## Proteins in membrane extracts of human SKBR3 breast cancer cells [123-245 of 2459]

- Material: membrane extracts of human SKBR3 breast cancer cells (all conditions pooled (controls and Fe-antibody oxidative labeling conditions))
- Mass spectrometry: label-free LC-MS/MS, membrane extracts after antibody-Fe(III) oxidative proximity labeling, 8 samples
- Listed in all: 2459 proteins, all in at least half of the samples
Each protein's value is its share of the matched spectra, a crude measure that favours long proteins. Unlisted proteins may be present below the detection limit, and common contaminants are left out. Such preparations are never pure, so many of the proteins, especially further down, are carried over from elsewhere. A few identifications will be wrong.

SNRNP200 (U5 small nuclear ribonucleoprotein 200 kDa helicase): 0.14%; PHB1 (Prohibitin 1): 0.14%; EPRS1 (Bifunctional glutamate/proline--tRNA ligase): 0.14%; PDIA3 (Protein disulfide-isomerase A3): 0.14%; UQCRC1 (Cytochrome b-c1 complex subunit 1, mitochondrial): 0.14%; TM9SF2 (Transmembrane 9 superfamily member 2): 0.14%; PGRMC1 (Membrane-associated progesterone receptor component 1): 0.14%; SRPRA (Signal recognition particle receptor subunit alpha): 0.14%; CKMT1A (Creatine kinase U-type, mitochondrial): 0.14%; DHCR24 (Delta(24)-sterol reductase): 0.14%; HEATR1 (HEAT repeat-containing protein 1): 0.14%; TUBA1B (Tubulin alpha-1B chain): 0.14%; CPD (Carboxypeptidase D): 0.14%; LRPPRC (Leucine-rich PPR motif-containing protein, mitochondrial): 0.13%; MOGS (Mannosyl-oligosaccharide glucosidase): 0.13%; SDHA (Succinate dehydrogenase [ubiquinone] flavoprotein subunit, mitochondrial): 0.13%; HSP90B1 (Endoplasmin): 0.13%; SEC61A1 (Protein transport protein Sec61 subunit alpha isoform 1): 0.13%.
RPL13 (Large ribosomal subunit protein eL13): 0.13%; CLPTM1 (Putative lipid scramblase CLPTM1): 0.13%; AP2B1 (AP-2 complex subunit beta): 0.13%; GDPD3 (Lysophospholipase D GDPD3): 0.13%; CALR (Calreticulin): 0.13%; G3BP1 (Ras GTPase-activating protein-binding protein 1): 0.13%; RPL9 (Large ribosomal subunit protein uL6): 0.13%; STT3A (Dolichyl-diphosphooligosaccharide--protein glycosyltransferase subunit STT3A): 0.13%; HNRNPC (Heterogeneous nuclear ribonucleoproteins C1/C2): 0.13%; TOMM40 (Mitochondrial import receptor subunit TOM40 homolog): 0.13%; KTN1 (Kinectin): 0.12%; PA2G4 (Proliferation-associated protein 2G4): 0.12%; SPTBN2 (Spectrin beta chain, non-erythrocytic 2): 0.12%; RPS8 (Small ribosomal subunit protein eS8): 0.12%; RSL1D1 (Ribosomal L1 domain-containing protein 1): 0.12%; RPS7 (Small ribosomal subunit protein eS7): 0.12%; RPS16 (Small ribosomal subunit protein uS9): 0.12%; PON2 (Serum paraoxonase/arylesterase 2): 0.12%.
HSPD1 (60 kDa heat shock protein, mitochondrial): 0.12%; SLC25A11 (Mitochondrial 2-oxoglutarate/malate carrier protein): 0.12%; DECR1 (2,4-dienoyl-CoA reductase [(3E)-enoyl-CoA-producing], mitochondrial): 0.12%; ATL3 (Atlastin-3): 0.12%; DDX3X (ATP-dependent RNA helicase DDX3X): 0.12%; ZMPSTE24 (CAAX prenyl protease 1 homolog): 0.12%; VCP (Transitional endoplasmic reticulum ATPase): 0.12%; MTDH (Protein LYRIC): 0.12%; EIF4A1 (Eukaryotic initiation factor 4A-I): 0.12%; ILF2 (Interleukin enhancer-binding factor 2): 0.12%; NUP210 (Nuclear pore membrane glycoprotein 210): 0.12%; ACLY (ATP-citrate synthase): 0.12%; ILF3 (Interleukin enhancer-binding factor 3): 0.12%; GNAS (Guanine nucleotide-binding protein G(s) subunit alpha isoforms XLas): 0.12%; RPL10 (Large ribosomal subunit protein uL16): 0.12%; FAM83H (Protein FAM83H): 0.12%; LMAN1 (Protein ERGIC-53): 0.11%; SMARCA5 (SWI/SNF-related matrix-associated actin-dependent regulator of chromatin subfamily A member 5): 0.11%.
H2AZ1/H2AZ2 (Histone H2A.Z): 0.11%; RPL18A (Large ribosomal subunit protein eL20): 0.11%; DERL1 (Derlin-1): 0.11%; RPL13A (Large ribosomal subunit protein uL13): 0.11%; ALDOA (Fructose-bisphosphate aldolase A): 0.11%; ESYT2 (Extended synaptotagmin-2): 0.11%; LMNB1 (Lamin-B1): 0.11%; TOMM70 (Mitochondrial import receptor subunit TOM70): 0.11%; VAPB (Vesicle-associated membrane protein-associated protein B/C): 0.11%; NONO (Non-POU domain-containing octamer-binding protein): 0.11%; ACTR3 (Actin-related protein 3): 0.11%; RPS9 (Small ribosomal subunit protein uS4): 0.11%; HYOU1 (Hypoxia up-regulated protein 1): 0.11%; H2AC18 (Histone H2A type 2-A): 0.11%, detected in 7 of 8; EIF3A (Eukaryotic translation initiation factor 3 subunit A): 0.11%; RPS18 (Small ribosomal subunit protein uS13): 0.11%; CCDC47 (PAT complex subunit CCDC47): 0.11%; RAB1B (Ras-related protein Rab-1B): 0.11%.
MACROH2A1 (Core histone macro-H2A.1): 0.11%; CCT4 (T-complex protein 1 subunit delta): 0.11%; IGF2R (Cation-independent mannose-6-phosphate receptor): 0.11%; AP2A1 (AP-2 complex subunit alpha-1): 0.11%; SEPTIN7 (Septin-7): 0.11%; MTCH2 (Mitochondrial carrier homolog 2): 0.11%; BCAP31 (B-cell receptor-associated protein 31): 0.11%; HNRNPA2B1 (Heterogeneous nuclear ribonucleoproteins A2/B1): 0.1%; OPA1 (Dynamin-like GTPase OPA1, mitochondrial): 0.1%; AFG3L2 (Mitochondrial inner membrane m-AAA protease component AFG3L2): 0.1%; RPLP0 (Large ribosomal subunit protein uL10): 0.1%; SFPQ (Splicing factor, proline- and glutamine-rich): 0.1%; CCT3 (T-complex protein 1 subunit gamma): 0.1%; CS (Citrate synthase, mitochondrial): 0.1%; ATAD3A (ATPase family AAA domain-containing protein 3A): 0.1%; RAB11A (Ras-related protein Rab-11A): 0.1%, detected in 7 of 8; RPL17 (Large ribosomal subunit protein uL22): 0.1%; CYFIP1 (Cytoplasmic FMR1-interacting protein 1): 0.1%.
CAND1 (Cullin-associated NEDD8-dissociated protein 1): 0.1%; ATP1B1 (Sodium/potassium-transporting ATPase subunit beta-1): 0.1%; PABPC1 (Polyadenylate-binding protein 1): 0.1%; SLC27A3 (Long-chain fatty acid transport protein 3): 0.1%; CERS2 (Ceramide synthase 2): 0.1%; TCP1 (T-complex protein 1 subunit alpha): 0.1%; NOP56 (Nucleolar protein 56): 0.1%; RPL28 (Large ribosomal subunit protein eL28): 0.099%; SEC24C (Protein transport protein Sec24C): 0.099%; HK2 (Hexokinase-2): 0.098%; SYNGR2 (Synaptogyrin-2): 0.098%; TPP2 (Tripeptidyl-peptidase 2): 0.098%; GLG1 (Golgi apparatus protein 1): 0.098%; TECR (Very-long-chain enoyl-CoA reductase): 0.098%; RPS11 (Small ribosomal subunit protein uS17): 0.097%; GOLM1 (Golgi membrane protein 1): 0.097%; SGPL1 (Sphingosine-1-phosphate lyase 1): 0.097%; SACM1L (Phosphatidylinositol-3-phosphatase SAC1): 0.097%.
UTP20 (Small subunit processome component 20 homolog): 0.096%; NUP205 (Nuclear pore complex protein Nup205): 0.096%; GALNT6 (Polypeptide N-acetylgalactosaminyltransferase 6): 0.096%; RBMX (RNA-binding motif protein, X chromosome): 0.095%; SERBP1 (SERPINE1 mRNA-binding protein 1): 0.095%; STT3B (Dolichyl-diphosphooligosaccharide--protein glycosyltransferase subunit STT3B): 0.095%; LDHA (L-lactate dehydrogenase A chain): 0.095%; HSD17B12 (Very-long-chain 3-oxoacyl-CoA reductase): 0.094%; SFXN1 (Sideroflexin-1): 0.094%; ABCD1 (ATP-binding cassette sub-family D member 1): 0.094%; LETM1 (Mitochondrial proton/calcium exchanger protein): 0.094%; ATP5PB (ATP synthase peripheral stalk subunit b, mitochondrial): 0.093%; LMAN2 (Vesicular integral-membrane protein VIP36): 0.093%; RPL35A (Large ribosomal subunit protein eL33): 0.093%; SUPT16H (FACT complex subunit SPT16): 0.092%.